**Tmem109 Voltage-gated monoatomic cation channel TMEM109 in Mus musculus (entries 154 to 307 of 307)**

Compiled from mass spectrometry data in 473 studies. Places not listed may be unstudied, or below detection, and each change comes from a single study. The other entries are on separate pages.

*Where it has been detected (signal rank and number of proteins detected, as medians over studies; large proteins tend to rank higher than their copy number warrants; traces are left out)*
* small intestine epithelium: #1800 of 4200 (2 studies, 1100 to 2500)
* distal colon: #2200 of 6000 (1 study)
* induced regulatory T cells: #1700 of 3800 (1 study)
* BMA3.1A7 cells: #2100 of 5500 (1 study)
* peritoneal exudate cells: #2000 of 4700 (1 study)
* cerebral cortex: #2400 of 6600 (9 studies, middle half 2200 to 3700)
* bone marrow: #2500 of 7600 (2 studies)
* T-cell blasts: #1900 of 4100 (1 study)
* peritoneal mast cells: #2000 of 4700 (1 study)
* MH22a cells: #2300 of 6300 (1 study)
* dentate gyrus granule cell layer: #1800 of 3700 (1 study)
* sublingual gland: #1800 of 3900 (1 study)
* LM3 cells: #2300 of 5800 (1 study)
* intestinal organoids: #2200 of 5300 (2 studies, 1800 to 2600)
* primary neurons: #2900 of 9200 (1 study)
* Pfa1 embryonic fibroblasts: #1600 of 2800 (1 study)
* naive CD4+ T cells: #1900 of 3800 (3 studies, 1700 to 2800)
* cytotoxic T cells: #2500 of 6600 (5 studies, 1700 to 3500)
* testis: #2500 of 6600 (6 studies, 830 to 4100)
* hippocampus: #2400 of 6000 (10 studies, middle half 2100 to 2500)
* IMG microglial cells: #2800 of 7700 (2 studies, 1800 to 3700)
* activated CD4+ T cells: #2200 of 4800 (1 study)
* heart infarct border zone: #1700 of 2900 (1 study)
* prefrontal cortex: #2300 of 5100 (3 studies, 2100 to 2800)
* KP-1 cells: #1900 of 3600 (1 study)
* hippocampal CA pyramidal cell layer: #2000 of 3800 (1 study)
* glomeruli: #3200 of 9700 (1 study)
* jejunum: #2400 of 5400 (3 studies, 840 to 3000)
* hypothalamus: #2700 of 6700 (4 studies, 1700 to 3300)
* neural stem cells: #2700 of 6500 (2 studies, 2600 to 2700)
* cardiac outflow tract: #2600 of 6200 (1 study)
* LLC cells: #2500 of 5500 (1 study)
* podocytes: #2000 of 3500 (1 study)
* brain: #2600 of 6100 (19 studies, middle half 2300 to 3400)
* B16-F10 cells: #2900 of 7400 (1 study)
* femur: #2700 of 6200 (1 study)
* Th17 cells: #2300 of 4600 (2 studies, 1400 to 3200)
* forearm bone: #2700 of 6400 (1 study)
* neural retina: #2700 of 6200 (2 studies, 2600 to 2900)
* inhibitory forebrain neurons: #2100 of 3800 (1 study)
* fibroblasts: #2800 of 6400 (2 studies, 2400 to 3100)
* NSC-34 cells: #2800 of 6300 (1 study)
* bone marrow monocytes: #2200 of 4100 (1 study)
* lung fibroblasts: #3000 of 7100 (1 study)
* lymph node T cells: #3000 of 7000 (1 study)
* Ba/F3 cells: #2600 of 5300 (2 studies, 2300 to 3000)
* morula: #2400 of 4300 (2 studies, 1900 to 2900)
* immortalized bone marrow-derived macrophages: #2800 of 5700 (2 studies, 2200 to 3400)
* cortical neurons: #3000 of 6500 (4 studies, 2700 to 4200)
* N9 microglia: #3000 of 6300 (1 study)
* mesangial cells: #2300 of 3500 (1 study)
* pelvis: #3000 of 6100 (1 study)
* mIMCD3 cells: #2800 of 5400 (1 study)
* AML cells: #2900 of 5600 (1 study)
* preosteoclasts: #3000 of 5600 (1 study)
* embryonic stem cells: #3200 of 6300 (4 studies, 2400 to 3400)
* glomerular endothelial cells: #2600 of 4000 (1 study)
* lung neutrophils: #2500 of 3800 (1 study)
* cultured hippocampal neurons: #2800 of 4400 (1 study)
* small cell lung cancer cells: #3200 of 5700 (1 study)
* striatum: #3800 of 7800 (3 studies, 2100 to 5400)
* activated B cells: #4000 of 7800 (2 studies, 2200 to 5700)
* ML-1 cells: #3800 of 7000 (1 study)
* spinal cord neural stem cells: #3300 of 5400 (1 study)
* B16 cells: #3500 of 5600 (1 study)
* forebrain: #4000 of 7600 (1 study)
* round spermatids: #3400 of 5200 (1 study)
* spinal cord stem cell cultures: #3300 of 4900 (1 study)
* mammary xenograft tumor (Homo sapiens with Mus musculus): #4300 of 8100 (1 study)
* pancreatic cancer organoids: #3400 of 5100 (1 study)
* cortical astrocytes: #3900 of 6500 (1 study)
* activated splenocytes: #3500 of 5000 (1 study)
* blood myeloid cells: #3800 of 6000 (1 study)
* thalamus: #4900 of 8800 (1 study)
* Th2 cells: #4500 of 7200 (2 studies, 4400 to 4700)
* bone marrow inflammatory monocytes: #4400 of 6700 (1 study)
* anterior presomitic mesoderm: #5200 of 7500 (1 study)

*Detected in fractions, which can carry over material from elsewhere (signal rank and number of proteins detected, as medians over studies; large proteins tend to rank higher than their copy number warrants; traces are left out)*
* skeletal muscle, soluble fraction: #160 of 3100 (1 study)
* tail tendon, soluble fraction: #150 of 2600 (1 study)
* lung, extracellular vesicles: #170 of 2600 (1 study)
* adipocytes, extracellular vesicles: #150 of 1800 (1 study)
* brain microvessels, microvascular fragments: #400 of 9100 (1 study)
* tail tendon, high salt/SDS extract: #160 of 1100 (1 study)
* testis, extracellular vesicles: #130 of 500 (1 study)
* bone marrow, membranes: #580 of 8500 (1 study)
* gonadal white adipocytes, culture medium: #560 of 6900 (1 study)
* hepatic stellate cells, membranes: #430 of 3900 (1 study)
* brain, extracellular vesicles: #430 of 3700 (1 study)
* small intestinal epithelial cells, membranes: #580 of 6400 (1 study)
* mesothelial cells, membranes: #640 of 6000 (1 study)
* lung, soluble fraction: #440 of 1900 (1 study)
* GT1-7 cells, light organelle pellet: #630 of 3500 (1 study)
* bone marrow-derived dendritic cells, phagosomes: #580 of 2300 (1 study)
* heart, membranes: #660 of 2700 (1 study)
* J774 macrophages, light membranes: #730 of 3100 (1 study)

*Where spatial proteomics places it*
* endoplasmic reticulum and golgi apparatus: E14TG2a cells

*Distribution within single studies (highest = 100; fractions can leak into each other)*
* kidney 100, liver 61, brain 46
* lung 100, kidney 90, spleen 32, thymus 16
* MII oocytes 100, 4-cell embryo 84, late 1-cell embryo 83, late 2-cell embryo 83, down to blastocyst 20
* microglia 100, cultured microglia 69, BV-2 cells 13
* gonadal adipose tissue 100, skeletal muscle 90, subcutaneous white adipose tissue 82, lung 50, down to kidney 16
* paw skin 100, dorsal root ganglion 99, dorsal spinal cord 48, sciatic nerve 14
* fractions of neural stem cells: nucleus 100, whole 69, cytosol 10
* fractions of 4T1 cells: motile vesicles 100, 2800 g pellet 64, blebbisomes 54, large extracellular vesicles 21, down to small extracellular vesicles 4

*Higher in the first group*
* splenic follicular B cells from mice, sorted and activated in culture with anti-IgM and IL-4 for 24 h | Myc knockout vs control | 1.6-fold (n=3)
* B cells purified from lymph nodes of adult C57BL/6 mice | anti-CD40 (40 h) vs naive | 1.5-fold (n=3)
* primary CD4+ T cells from mice transduced with an empty vector | CD3/CD28 activation for 24 h vs non-stimulated, empty vector | 1.5-fold (n=4)
* cultured mouse cells with wild-type ZNG1 | Beng50 vs untreated, wild-type cells | 2.9-fold (n=4)
* mouse embryonic fibroblasts and early iPSC colonies during reprogramming with Yamanaka factors | CYLD-deficient vs wild-type, day 3 of reprogramming | 2.8-fold (n=3)
* mouse embryonic fibroblasts and early iPSC colonies during reprogramming with Yamanaka factors | CYLD-deficient vs wild-type, day 4 of reprogramming | 2.7-fold (n=3)
* hearts of mice | Rbm20-R636Q homozygous (DCM) vs wild type, both given PBS | 1.3-fold (n=4)
* immortalized adult-derived mouse microglial (IMG) cells | Kdm5b knockout pool vs wild type, both with LPS for 24 h | 1.8-fold (n=3)
* liver of female Lal-/- (lysosomal acid lipase-deficient) mice | lanifibranor (30 mg/kg, 21 days) vs vehicle | 2.2-fold (n=4)
* mouse embryonic fibroblast (MEF) cells | osmotic stress (sucrose 450 mosm/L, 24 h) vs control medium, both mock transfected | 2-fold (n=5)
* mouse embryonic fibroblast (MEF) cells | osmotic stress (sucrose 450 mosm/L, 24 h) vs control medium, both Bpgm knockdown | 1.8-fold (n=5)
* primary hepatocytes isolated from liver of adult male C57BL/6NTac mice and 2D-cultured vs liver of adult male C57BL/6NTac mice | 24 h 2D culture of primary hepatocytes vs whole liver | 2.4-fold (n=8)
* primary myoblasts isolated from mouse gastrocnemius muscle and expanded in culture | ERK inhibitor (24 h) vs DMSO | 2.2-fold (n=3)
* testes of adult mice | Mov10l1 conditional knockout vs littermate control | 1.6-fold (n=5)

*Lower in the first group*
* primary B cells from mouse lymph nodes, activated in culture | LPS + IL-4 stimulation vs naive | 1.8-fold (n=3)
* B cells purified from lymph nodes of adult C57BL/6 mice | anti-IgM + anti-CD40 + IL-4 (40 h) vs naive | 1.8-fold (n=3)
* B cells purified from lymph nodes of adult C57BL/6 mice | anti-IgM + IL-4 (40 h) vs naive | 2.2-fold (n=3)
* mouse Ba/F3 cells expressing FLT3-ITD with the insertion in the juxtamembrane domain | quizartinib (24 h) vs untreated | quantified only in JMD untreated (n=4)
* biceps femoris muscle of young mice | voluntary wheel running vs sedentary, female mice at ZT4 | 1.6-fold (n=3)
* cultured mouse cells with mutant ZNG1 vs cultured mouse cells with wild-type ZNG1 | ZNG1 mutant vs wild type, both with Beng50 | 2.3-fold (n=4)
* whole lenses of postnatal day 1 C57BL/6J mice vs whole lenses of embryonic day 15.5 C57BL/6J mice | postnatal day 1 vs embryonic day 15.5, wild type | 1.6-fold (n=3)
* lung of adult C57BL/6J mice | bleomycin (21 days) vs PBS, in wild type | 1.3-fold (n=3)
* back skin of adult mice | imiquimod with vehicle gel vs vehicle gel only | 2.4-fold (n=6)
* sorted male germ cells from mouse testis | early pachytene vs zygotene spermatocytes | 1.7-fold (n=3)
* superior mesenteric artery of 14-week-old mice | smooth muscle-specific LRP1 knockout vs wild type | 3.8-fold (n=4)
* tail tendon of 18-week-old female C57BL/6J mice, high-salt and SDS extract fraction | oim/oim vs wild type, C57BL/6J background | 3.6-fold (n=3)

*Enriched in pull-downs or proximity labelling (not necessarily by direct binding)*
* streptavidin pull-downs of V5-FZD4-BioID from mouse bEnd.3 brain endothelial cells vs streptavidin pull-downs of GFP-BioID from mouse bEnd.3 brain endothelial cells | FZD4-BioID pull-down vs GFP-BioID pull-down | 2.8-fold (n=2)
* anti-GFP pull-downs from mouse MIN6 cells expressing GFP-liprin-α1 vs anti-GFP pull-downs from mouse MIN6 cells expressing GFP | GFP-liprin-α1 pull-down vs GFP alone, basal glucose | quantified only in Liprin basal (n=3)

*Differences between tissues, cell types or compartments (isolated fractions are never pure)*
* extracellular vesicles from mouse 4T1 breast cancer cells | MoVes vs small EVs | 25-fold higher (n=3)
* extracellular vesicles from mouse 4T1 breast cancer cells | MoVes vs large EVs | 3.9-fold higher (n=3)
* Mus musculus bone marrow monocytes | CD11b-high vs CD11b-low precursors, both from control mice | 2-fold higher (n=4)
* Mus musculus | brain capillary fraction vs whole brain lysate | 6-fold higher (n=4)
* Mus musculus | GFP-positive interneurons vs GFP-negative cells, both sham | 2.1-fold lower (n=6)
* Mus musculus | cTECs vs mTECs | 1.3-fold lower (n=3)
* Mus musculus | dorsal spinal cord vs dorsal root ganglia | 1.9-fold lower (n=6)
* Mus musculus | hippocampus vs cerebral cortex | 1.5-fold higher (n=16)
* Mus musculus | villi vs crypts, both pair-fed | 1.7-fold lower (n=7)
* Mus musculus | kidney vs brain | 2.1-fold higher (n=2)
* Mus musculus | kidney vs brain | 1.5-fold higher (n=2)
* Mus musculus nuclear extract | kidney vs liver, ZT10 | 1.7-fold higher (n=3)
* Mus musculus | liver vs brain | 1.3-fold higher (n=2)
* Mus musculus nuclear extract | lung vs liver, ZT7 | 5.3-fold higher (n=3)
* Mus musculus nuclear extract | lung vs liver, ZT10 | 2.4-fold higher (n=3)
* mouse neural stem cells | nucleus vs cytosol | 9.8-fold higher (n=4)
* Mus musculus | pDC vs cDC1 | 1.7-fold higher (n=4)
* heart tissue of mice | right atrium vs right ventricle | 2-fold higher (n=3)
* Mus musculus T-cell blasts | exosomes vs parental cell lysate | 12-fold lower (n=3)
* Mus musculus | thymus vs spleen | 2.3-fold lower (n=3)

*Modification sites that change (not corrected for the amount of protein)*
* S239 phosphorylation (Q3UBX0): ULK1/ULK2 double knockout mouse embryonic fibroblasts | human ULK1 re-expression vs vector control, both starved in HBSS | 13-fold higher (n=5)